PC 14:0_18:2

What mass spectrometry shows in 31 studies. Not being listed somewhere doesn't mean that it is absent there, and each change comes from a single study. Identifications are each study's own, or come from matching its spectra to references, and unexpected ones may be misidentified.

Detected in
  blood plasma (Homo sapiens)  8 studies
  liver (Mus musculus)  5 studies
  MDA-MB-231 cells (Homo sapiens)  2 studies
  heart (Mus musculus)  2 studies
  blood plasma (Rattus norvegicus)  2 studies
  tongue (Homo sapiens)  1 study
  blood serum (Homo sapiens)  1 study
  U2OS cells (Homo sapiens)  1 study
  MCF-7 cells (Homo sapiens)  1 study
  T-47D cells (Homo sapiens)  1 study
  A549 cells (Homo sapiens)  1 study
  MIA PaCa-2 cells (Homo sapiens)  1 study
  PANC-1 cells (Homo sapiens)  1 study
  adrenal gland (Mus musculus)  1 study
  brown adipose tissue (Mus musculus)  1 study
  kidney (Mus musculus)  1 study
  skeletal muscle (Mus musculus)  1 study
  small intestine (Mus musculus)  1 study
  bone marrow-derived macrophages (Mus musculus)  1 study
  KPC cells (Mus musculus)  1 study
  liver tumor (Mus musculus)  1 study
  CD8+ T cells (Mus musculus)  1 study
  blood serum (Mus musculus)  1 study
  brain (Mus musculus)  1 study
  white adipose tissue (Myotis lucifugus)  1 study
  blood serum (Rattus norvegicus)  1 study
  kidney (Rattus norvegicus)  1 study
  lung (Rattus norvegicus)  1 study
  liver (Rattus norvegicus)  1 study
  brown adipose tissue (Rattus norvegicus)  1 study

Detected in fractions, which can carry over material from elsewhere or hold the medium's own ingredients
  skeletal muscle, mitochondria (Mus musculus)  1 study

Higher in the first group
  acetylated LDL preload vs untreated, in bone marrow-derived macrophages from male C57BL/6J mice: 12× (n=4)
  TLR2 ligand (48 h) vs untreated, in bone marrow-derived macrophages from male C57BL/6J mice: 2.9× (n=4)
  TLR3 ligand (48 h) vs untreated, in bone marrow-derived macrophages from male C57BL/6J mice: 3.1× (n=4)
  TLR4 ligand (48 h) vs untreated, in bone marrow-derived macrophages from male C57BL/6J mice: 3.4× (n=4); this study has 6 more such comparisons
  TLR3 ligand (24 h) vs untreated, in bone marrow-derived macrophages differentiated in culture from C57BL/6J mice: 1.5× (n=4)
  TLR4 ligand (24 h) vs untreated, in bone marrow-derived macrophages differentiated in culture from C57BL/6J mice: 1.6× (n=4)
  TLR7 ligand (24 h) vs untreated, in bone marrow-derived macrophages differentiated in culture from C57BL/6J mice: 1.5× (n=4)
  TLR2 ligand (48 h) vs untreated, in bone marrow-derived macrophages differentiated in culture from C57BL/6J mice: 2.7× (n=4); this study has 4 more such comparisons
  TLR2 ligand (48 h) vs untreated, wild type, in bone marrow-derived macrophages from C57BL/6J mice: 2.4× (n=4)
  TLR3 ligand (48 h) vs untreated, wild type, in bone marrow-derived macrophages from C57BL/6J mice: 2.9× (n=3)
  TLR4 ligand (48 h) vs untreated, wild type, in bone marrow-derived macrophages from C57BL/6J mice: 2.7× (n=4)
  TLR2 ligand (48 h) vs untreated, TRIF knockout, in bone marrow-derived macrophages from C57BL/6J mice: 2× (n=4); this study has 2 more such comparisons
  TLR2 ligand (48 h) vs untreated, in bone marrow-derived macrophages from C57BL/6J mice: 2.2× (n=4)
  TLR3 ligand (48 h) vs untreated, in bone marrow-derived macrophages from C57BL/6J mice: 2.5× (n=4)
  TLR4 ligand (48 h) vs untreated, in bone marrow-derived macrophages from C57BL/6J mice: 2.6× (n=4)
  TLR7 ligand (48 h) vs untreated, in bone marrow-derived macrophages from C57BL/6J mice: 2.4× (n=4); this study has 2 more such comparisons
  interferon-beta vs untreated, in bone marrow-derived macrophages from C57BL/6J mice, wild-type: 1.8× (n=4)
  interferon-gamma vs untreated, in bone marrow-derived macrophages from C57BL/6J mice, wild-type: 1.7× (n=4)
  TLR3 ligand vs untreated, in bone marrow-derived macrophages from C57BL/6J mice, wild-type: 2.7× (n=4)
  TLR4 ligand vs untreated, in bone marrow-derived macrophages from C57BL/6J mice, wild-type: 2.5× (n=4); this study has 4 more such comparisons
  Fads2 knockout vs wild type, in brown adipose tissue of 8-10 week old male C57BL/6J mice: 2.1× (n=3)
  8 weeks of endurance training vs sedentary control, in liver of adult male F344 rats: 1.7× (n=5)
  giredestrant (7 days) vs DMSO, in human MCF-7 breast cancer cells: 1.6× (n=4)
  giredestrant (14 days) vs DMSO, in human MCF-7 breast cancer cells: 1.6× (n=4)
  Fads2 knockout vs wild type, in skeletal muscle of 8-10 week old male C57BL/6J mice: 1.9× (n=3)
  palbociclib (200 nM, 7 days) vs DMSO, in human T-47D breast cancer cells: 1.6× (n=4)
  giredestrant plus palbociclib (7 days) vs DMSO, in human T-47D breast cancer cells: 1.8× (n=4)

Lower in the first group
  COVID-19 (not in ICU) vs SARS-CoV-2 negative, in blood plasma of adult hospital patients tested for SARS-CoV-2: 1.9× (n=14)
  high-fat diet vs low-fat control diet, before meal, in blood plasma of rats fed a high-fat diet vs blood plasma of rats fed a low-fat control diet: 3.2× (n=10)
  high-fat diet vs low-fat control diet, after meal, in blood plasma of rats fed a high-fat diet vs blood plasma of rats fed a low-fat control diet: 2.5× (n=10)
  diabetic kidney disease vs healthy control, in blood plasma of adult human donors: 1.8× (n=15)